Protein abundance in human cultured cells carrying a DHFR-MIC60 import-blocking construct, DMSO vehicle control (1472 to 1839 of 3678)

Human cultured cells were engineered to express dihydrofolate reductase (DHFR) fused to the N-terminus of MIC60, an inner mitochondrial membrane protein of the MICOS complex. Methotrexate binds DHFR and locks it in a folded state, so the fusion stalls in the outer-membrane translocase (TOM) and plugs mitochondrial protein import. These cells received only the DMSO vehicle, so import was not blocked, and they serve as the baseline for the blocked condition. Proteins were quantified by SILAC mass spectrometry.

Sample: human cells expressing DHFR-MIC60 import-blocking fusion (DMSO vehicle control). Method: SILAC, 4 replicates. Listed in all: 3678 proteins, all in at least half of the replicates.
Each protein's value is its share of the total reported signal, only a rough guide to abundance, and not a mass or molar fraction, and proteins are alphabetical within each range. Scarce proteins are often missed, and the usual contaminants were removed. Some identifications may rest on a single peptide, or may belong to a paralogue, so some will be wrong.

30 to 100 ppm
Gene,Name
AARS2,"Alanine--tRNA ligase, mitochondrial"
ABCB1,ATP-dependent translocase ABCB1
ABCB10,"ATP-binding cassette sub-family B member 10, mitochondrial"
ABCC2,ATP-binding cassette sub-family C member 2
ABHD10,"Palmitoyl-protein thioesterase ABHD10, mitochondrial"
ABHD12,Lysophosphatidylserine lipase ABHD12
ACAD11,Acyl-CoA dehydrogenase family member 11
ACSF3,"Malonate--CoA ligase ACSF3, mitochondrial"
ADAM17,Disintegrin and metalloproteinase domain-containing protein 17
AGFG1,Arf-GAP domain and FG repeat-containing protein 1
AGK,"Acylglycerol kinase, mitochondrial"
ALG2,"Alpha-1,3/1,6-mannosyltransferase ALG2"
ALG3,"Dol-P-Man:Man(5)GlcNAc(2)-PP-Dol alpha-1,3-mannosyltransferase"
AMFR,E3 ubiquitin-protein ligase AMFR
ANTXR1,Anthrax toxin receptor 1
ANXA1,Annexin A1
ANXA11,Annexin A11
ANXA5,Annexin A5
APH1A,Gamma-secretase subunit APH-1A
APLP2,Amyloid beta precursor like protein 2
ARF4,ADP-ribosylation factor 4
ARFGAP1,ADP-ribosylation factor GTPase-activating protein 1
ARHGAP1,Rho GTPase-activating protein 1
ARHGEF2,Rho guanine nucleotide exchange factor 2
ARL1,ADP-ribosylation factor-like protein 1
ARMC1,Armadillo repeat-containing protein 1
ARPC1A,Actin-related protein 2/3 complex subunit 1A
ARPC5,Actin-related protein 2/3 complex subunit 5
ATG9A,Autophagy-related protein 9A
ATP13A3,Polyamine-transporting ATPase 13A3
ATP2C1,Calcium-transporting ATPase type 2C member 1
ATP6V1C1,V-type proton ATPase subunit C 1
ATXN10,Ataxin-10
BAG3,BAG family molecular chaperone regulator 3
BAIAP2L1,BAR/IMD domain-containing adapter protein 2-like 1
BAZ1B,Tyrosine-protein kinase BAZ1B
BCAP29,B-cell receptor-associated protein 29
BCKDHA,"2-oxoisovalerate dehydrogenase subunit alpha, mitochondrial"
BNIP1,Vesicle transport protein SEC20
BTAF1,TATA-binding protein-associated factor 172
CAPZA2,F-actin-capping protein subunit alpha-2
CARMIL1,F-actin-uncapping protein LRRC16A
CASK,Peripheral plasma membrane protein CASK
CD320,CD320 antigen
CDC5L,Cell division cycle 5-like protein
CDC73,Parafibromin
CDV3,Protein CDV3 homolog
CHMP6,Charged multivesicular body protein 6
CHORDC1,Cysteine and histidine-rich domain-containing protein 1
CLASP2,CLIP-associating protein 2
CLIC4,Chloride intracellular channel protein 4
CLN6,Ceroid-lipofuscinosis neuronal protein 6
COPZ1,Coatomer subunit zeta-1
COX6A1,"Cytochrome c oxidase subunit 6A1, mitochondrial"
COX7A2,"Cytochrome c oxidase subunit 7A2, mitochondrial"
CPOX,"Oxygen-dependent coproporphyrinogen-III oxidase, mitochondrial"
CPSF7,Cleavage and polyadenylation specificity factor subunit 7
CRAT,Carnitine O-acetyltransferase
CSNK2A1,Casein kinase II subunit alpha
CSNK2A2,Casein kinase II subunit alpha'
CSNK2B,Casein kinase II subunit beta
CTNNAL1,Alpha-catulin
CTNNBL1,Beta-catenin-like protein 1
CTNND1,Catenin delta-1
CTPS1,CTP synthase 1
CUL4B,Cullin-4B
CUTC,Copper homeostasis protein cutC homolog
CXADR,Coxsackievirus and adenovirus receptor
CXCR4,C-X-C chemokine receptor type 4
CYP2S1,Cytochrome P450 2S1
CYRIB,CYFIP-related Rac1 interactor B
DCAKD,Dephospho-CoA kinase domain-containing protein
DDX39B,Spliceosome RNA helicase DDX39B
DEK,Protein DEK
DHODH,"Dihydroorotate dehydrogenase (quinone), mitochondrial"
DIP2B,Disco-interacting protein 2 homolog B
DMAC2,Distal membrane-arm assembly complex protein 2
DNAJC8,DnaJ homolog subfamily C member 8
DYNLL1,"Dynein light chain 1, cytoplasmic"
EHD1,EH domain-containing protein 1
EI24,Etoposide-induced protein 2.4 homolog
EIF3K,Eukaryotic translation initiation factor 3 subunit K
EIF4A2,Eukaryotic initiation factor 4A-II
EIF4E,Eukaryotic translation initiation factor 4E
EIF5,Eukaryotic translation initiation factor 5
ELAC2,Zinc phosphodiesterase ELAC protein 2
EMG1,Ribosomal RNA small subunit methyltransferase NEP1
ERC1,ELKS/Rab6-interacting/CAST family member 1
ERGIC2,Endoplasmic reticulum-Golgi intermediate compartment protein 2
ERGIC3,Endoplasmic reticulum-Golgi intermediate compartment protein 3
ERLEC1,Endoplasmic reticulum lectin 1
EXOC4,Exocyst complex component 4
EXTL2,Exostosin-like 2
FAF1,FAS-associated factor 1
FAM20B,Glycosaminoglycan xylosylkinase
FAM50A,Protein FAM50A
FAM98A,Protein FAM98A
FANCI,Fanconi anemia group I protein
FARP2,"FERM, ARHGEF and pleckstrin domain-containing protein 2"
FASTKD5,"FAST kinase domain-containing protein 5, mitochondrial"
FAT1,Protocadherin Fat 1
FHOD1,FH1/FH2 domain-containing protein 1
FKBP2,Peptidyl-prolyl cis-trans isomerase FKBP2
FLVCR1,Choline/ethanolamine transporter FLVCR1
FMR1,Fragile X messenger ribonucleoprotein 1
FNDC3B,Fibronectin type III domain-containing protein 3B
FUNDC2,FUN14 domain-containing protein 2
GAK,Cyclin-G-associated kinase
GATD3B,"Putative glutamine amidotransferase-like class 1 domain-containing protein 3B, mitochondrial"
GCAT,"2-amino-3-ketobutyrate coenzyme A ligase, mitochondrial"
GCC2,GRIP and coiled-coil domain-containing protein 2
GCDH,"Glutaryl-CoA dehydrogenase, mitochondrial"
GDE1,Glycerophosphodiester phosphodiesterase 1
GLRX3,Glutaredoxin-3
GLT8D1,Glycosyltransferase 8 domain-containing protein 1
GPR89B,Golgi pH regulator B
GPS1,COP9 signalosome complex subunit 1
GSPT1,Eukaryotic peptide chain release factor GTP-binding subunit ERF3A
HARS1,"Histidine--tRNA ligase, cytoplasmic"
HARS2,"Histidine--tRNA ligase, mitochondrial"
HGS,Hepatocyte growth factor-regulated tyrosine kinase substrate
HMGB3,High mobility group protein B3
HMGCL,"Hydroxymethylglutaryl-CoA lyase, mitochondrial"
HMOX1,Heme oxygenase 1
HPSE,Heparanase
HSDL1,Inactive hydroxysteroid dehydrogenase-like protein 1
HSP90AB4P,Putative heat shock protein HSP 90-beta 4
HSPA13,Heat shock 70 kDa protein 13
HTRA2,"Serine protease HTRA2, mitochondrial"
ITGA1,Integrin alpha-1
ITSN1,Intersectin-1
IVD,"Isovaleryl-CoA dehydrogenase, mitochondrial"
KDSR,3-ketodihydrosphingosine reductase
KIAA2013,Uncharacterized protein KIAA2013
KIF2A,Kinesin-like protein KIF2A
KIF2C,Kinesin-like protein KIF2C
KPNA3,Importin subunit alpha-4
L2HGDH,"L-2-hydroxyglutarate dehydrogenase, mitochondrial"
LACTB2,Endoribonuclease LACTB2
LAMA1,Laminin subunit alpha-1
LAMB2,Laminin subunit beta-2
LAMTOR1,Ragulator complex protein LAMTOR1
LANCL1,Glutathione S-transferase LANCL1
LASP1,LIM and SH3 domain protein 1
LIFR,Leukemia inhibitory factor receptor
LIMCH1,LIM and calponin homology domains-containing protein 1
LIPA,Lysosomal acid lipase/cholesteryl ester hydrolase
LMF2,Lipase maturation factor 2
LRBA,Lipopolysaccharide-responsive and beige-like anchor protein
LRRC47,Leucine-rich repeat-containing protein 47
MAN1B1,"Endoplasmic reticulum mannosyl-oligosaccharide 1,2-alpha-mannosidase"
MAN2B1,Lysosomal alpha-mannosidase
MAPK1,Mitogen-activated protein kinase 1
MARCKSL1,MARCKS-related protein
MCAT,"Malonyl-CoA-acyl carrier protein transacylase, mitochondrial"
MCM6,DNA replication licensing factor MCM6
METAP2,Methionine aminopeptidase 2
MICA,MHC class I polypeptide-related sequence A
MICU2,"Calcium uptake protein 2, mitochondrial"
MIF,Macrophage migration inhibitory factor
MINPP1,Multiple inositol polyphosphate phosphatase 1
MOB1B,MOB kinase activator 1B
MON2,Protein MON2 homolog
MRPL11,Large ribosomal subunit protein uL11m
MRPL19,Large ribosomal subunit protein bL19m
MRPL20,Large ribosomal subunit protein bL20m
MRPL28,Large ribosomal subunit protein bL28m
MRPL44,Large ribosomal subunit protein mL44
MRPL47,Large ribosomal subunit protein uL29m
MRPS15,Small ribosomal subunit protein uS15m
MRPS16,Small ribosomal subunit protein bS16m
MRPS17,Small ribosomal subunit protein uS17m
MRPS18B,Small ribosomal subunit protein mS40
MRPS25,Small ribosomal subunit protein mS25
MRRF,"Ribosome-recycling factor, mitochondrial"
MRTO4,mRNA turnover protein 4 homolog
MTA2,Metastasis-associated protein MTA2
MTARC2,Mitochondrial amidoxime reducing component 2
MTOR,Serine/threonine-protein kinase mTOR
MTREX,Exosome RNA helicase MTR4
MXRA7,Matrix-remodeling-associated protein 7
MYADM,Myeloid-associated differentiation marker
MYO1E,Unconventional myosin-Ie
NAMPT,Nicotinamide phosphoribosyltransferase
NAPG,Gamma-soluble NSF attachment protein
NBAS,NBAS subunit of NRZ tethering complex
NDC1,Nucleoporin NDC1
NDRG3,Protein NDRG3
NDUFA5,NADH dehydrogenase [ubiquinone] 1 alpha subcomplex subunit 5
NDUFA8,NADH dehydrogenase [ubiquinone] 1 alpha subcomplex subunit 8
NDUFAF2,NADH dehydrogenase [ubiquinone] 1 alpha subcomplex assembly factor 2
NDUFC2,NADH dehydrogenase [ubiquinone] 1 subunit C2
NDUFS5,NADH dehydrogenase [ubiquinone] iron-sulfur protein 5
NDUFS8,"NADH dehydrogenase [ubiquinone] iron-sulfur protein 8, mitochondrial"
NDUFV2,"NADH dehydrogenase [ubiquinone] flavoprotein 2, mitochondrial"
NFIC,Nuclear factor 1 C-type
NFS1,Cysteine desulfurase
NME3,Nucleoside diphosphate kinase 3
NMT1,Glycylpeptide N-tetradecanoyltransferase 1
NNT,"NAD(P) transhydrogenase, mitochondrial"
NOC2L,Nucleolar complex protein 2 homolog
NUCB2,Nucleobindin-2
NUP85,Nuclear pore complex protein Nup85
NUP88,Nuclear pore complex protein Nup88
OSBPL3,Oxysterol-binding protein-related protein 3
OSBPL9,Oxysterol-binding protein-related protein 9
OSTF1,Osteoclast-stimulating factor 1
PACSIN2,Protein kinase C and casein kinase substrate in neurons protein 2
PAK2,Serine/threonine-protein kinase PAK 2
PALLD,Palladin
PALM2AKAP2,PALM2-AKAP2 fusion protein
PAPSS2,Bifunctional 3'-phosphoadenosine 5'-phosphosulfate synthase 2
PARVA,Alpha-parvin
PAWR,PRKC apoptosis WT1 regulator protein
PCM1,Pericentriolar material 1 protein
PDLIM1,PDZ and LIM domain protein 1
PDLIM5,PDZ and LIM domain protein 5
PDLIM7,PDZ and LIM domain protein 7
PLPP2,Phospholipid phosphatase 2
PNN,Pinin
POFUT1,GDP-fucose protein O-fucosyltransferase 1
PPP1CB,Serine/threonine-protein phosphatase PP1-beta catalytic subunit
PPP2R1B,Serine/threonine-protein phosphatase 2A 65 kDa regulatory subunit A beta isoform
PPP2R5D,Serine/threonine-protein phosphatase 2A 56 kDa regulatory subunit delta isoform
PPP3CA,Protein phosphatase 3 catalytic subunit alpha
PRCP,Lysosomal Pro-X carboxypeptidase
PRKCD,Protein kinase C delta type
PRPF4,U4/U6 small nuclear ribonucleoprotein Prp4
PRPF40A,Pre-mRNA-processing factor 40 homolog A
PRPS1,Ribose-phosphate pyrophosphokinase 1
PSMA6,Proteasome subunit alpha type-6
PSMB1,Proteasome subunit beta type-1
PSMB4,Proteasome subunit beta type-4
PSMB5,Proteasome subunit beta type-5
PSMC1,26S proteasome regulatory subunit 4
PSMC3,26S proteasome regulatory subunit 6A
PSMC5,26S proteasome regulatory subunit 8
PSMD5,26S proteasome non-ATPase regulatory subunit 5
PSMD7,26S proteasome non-ATPase regulatory subunit 7
PTCD1,"Pentatricopeptide repeat-containing protein 1, mitochondrial"
PTGES3,Prostaglandin E synthase 3
PTP4A1,Protein tyrosine phosphatase type IVA 1
PTPRS,Receptor-type tyrosine-protein phosphatase S
PUM1,Pumilio homolog 1
PXDN,Peroxidasin homolog
RAB11B,Ras-related protein Rab-11B
RAB32,Ras-related protein Rab-32
RAB5B,Ras-related protein Rab-5B
RABL3,Rab-like protein 3
RACGAP1,Rac GTPase-activating protein 1
RALY,RNA-binding protein Raly
RANBP1,Ran-specific GTPase-activating protein
RBM25,RNA-binding protein 25
RBM8A,RNA-binding protein 8A
RCC1,Regulator of chromosome condensation
RDH13,Retinol dehydrogenase 13
REEP6,Receptor expression-enhancing protein 6
RFC4,Replication factor C subunit 4
RNF213,E3 ubiquitin-protein ligase RNF213
ROBO1,Roundabout homolog 1
ROR2,Tyrosine-protein kinase transmembrane receptor ROR2
RPS28,Small ribosomal subunit protein eS28
RRM1,Ribonucleoside-diphosphate reductase large subunit
SAFB,Scaffold attachment factor B1
SAFB2,Scaffold attachment factor B2
SCYL2,SCY1-like protein 2
SDCBP,Syntenin-1
SEC13,Protein SEC13 homolog
SEPTIN10,Septin-10
SEPTIN8,Septin-8
SERPINI1,Neuroserpin
SF3A2,Splicing factor 3A subunit 2
SH3GLB1,Endophilin-B1
SHMT1,"Serine hydroxymethyltransferase, cytosolic"
SIL1,Nucleotide exchange factor SIL1
SLC19A1,Reduced folate transporter
SLC25A12,"Electrogenic aspartate/glutamate antiporter SLC25A12, mitochondrial"
SLC27A4,Long-chain fatty acid transport protein 4
SLC35E1,Solute carrier family 35 member E1
SLC39A6,Zinc transporter ZIP6
SLC5A6,Sodium-dependent multivitamin transporter
SLC7A6,Y+L amino acid transporter 2
SLK,STE20-like serine/threonine-protein kinase
SMCHD1,Structural maintenance of chromosomes flexible hinge domain-containing protein 1
SMU1,WD40 repeat-containing protein SMU1
SNRPA,U1 small nuclear ribonucleoprotein A
SNRPD1,Small nuclear ribonucleoprotein Sm D1
SNW1,SNW domain-containing protein 1
SNX1,Sorting nexin-1
SNX6,Sorting nexin-6
SON,Protein SON
SORT1,Sortilin
SPART,Spartin
SPG7,Mitochondrial inner membrane m-AAA protease component paraplegin
SPTBN4,"Spectrin beta chain, non-erythrocytic 4"
SPTLC2,Serine palmitoyltransferase 2
SRP14,Signal recognition particle 14 kDa protein
SRP54,Signal recognition particle subunit SRP54
SRPK1,SRSF protein kinase 1
SRSF9,Serine/arginine-rich splicing factor 9
STX7,Syntaxin-7
STXBP2,Syntaxin-binding protein 2
SUMF2,Inactive C-alpha-formylglycine-generating enzyme 2
SVIL,Supervillin
SYMPK,Symplekin
SYNPO,Synaptopodin
TACO1,Translational activator of cytochrome c oxidase 1
TBL3,Transducin beta-like protein 3
TCERG1,Transcription elongation regulator 1
TEX2,Testis-expressed protein 2
TGOLN2,Trans-Golgi network integral membrane protein 2
THOC2,THO complex subunit 2
TIMMDC1,"Complex I assembly factor TIMMDC1, mitochondrial"
TMED7,Transmembrane emp24 domain-containing protein 7
TMEM106B,Transmembrane protein 106B
TMEM30A,Cell cycle control protein 50A
TMEM65,Transmembrane protein 65
TMEM9,Proton-transporting V-type ATPase complex assembly regulator TMEM9
TMT1A,Thiol S-methyltransferase TMT1A
TMUB1,Transmembrane and ubiquitin-like domain-containing protein 1
TMX2,Thioredoxin-related transmembrane protein 2
TOMM34,Mitochondrial import receptor subunit TOM34
TOP1,DNA topoisomerase 1
TOP2B,DNA topoisomerase 2-beta
TPD52L2,Tumor protein D54
TPP1,Tripeptidyl-peptidase 1
TRA2A,Transformer-2 protein homolog alpha
U2AF1,Splicing factor U2AF 35 kDa subunit
UBAC2,Ubiquitin-associated domain-containing protein 2
UBXN4,UBX domain-containing protein 4
UFSP2,Ufm1-specific protease 2
UQCR10,Cytochrome b-c1 complex subunit 9
USP39,Ubiquitin carboxyl-terminal hydrolase 39
UTP20,Small subunit processome component 20 homolog
VASP,Vasodilator-stimulated phosphoprotein
VKORC1L1,Vitamin K epoxide reductase complex subunit 1-like protein 1
VPS13A,Intermembrane lipid transfer protein VPS13A
VPS26B,Vacuolar protein sorting-associated protein 26B
VPS33A,Vacuolar protein sorting-associated protein 33A
VRK2,Serine/threonine-protein kinase VRK2
WASHC4,WASH complex subunit 4
WBP11,WW domain-binding protein 11
WBP2,WW domain-binding protein 2
WDFY1,WD repeat and FYVE domain-containing protein 1
WDR3,WD repeat-containing protein 3
YTHDC2,3'-5' RNA helicase YTHDC2
YWHAH,14-3-3 protein eta
ZDHHC5,Palmitoyltransferase ZDHHC5
ZNF207,BUB3-interacting and GLEBS motif-containing protein ZNF207

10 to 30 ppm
Gene,Description
ANO6,Anoctamin-6
APC,Adenomatous polyposis coli protein
CCNYL1,Cyclin-Y-like protein 1
CD58,Lymphocyte function-associated antigen 3
CELSR2,Cadherin EGF LAG seven-pass G-type receptor 2
CRELD2,Protein disulfide isomerase CRELD2
EPHB4,Ephrin type-B receptor 4
GOLGA5,Golgin subfamily A member 5
GOSR1,Golgi SNAP receptor complex member 1
HEXA,Beta-hexosaminidase subunit alpha
PDXDC1,Pyridoxal-dependent decarboxylase domain-containing protein 1
PEX19,Peroxisomal biogenesis factor 19
PRXL2A,Peroxiredoxin-like 2A
PTPN11,Tyrosine-protein phosphatase non-receptor type 11
RPS27L,Ribosomal protein eS27-like
RRAGC,Ras-related GTP-binding protein C
TRIP6,Thyroid receptor-interacting protein 6
UBE2G2,Ubiquitin-conjugating enzyme E2 G2
USP24,Ubiquitin carboxyl-terminal hydrolase 24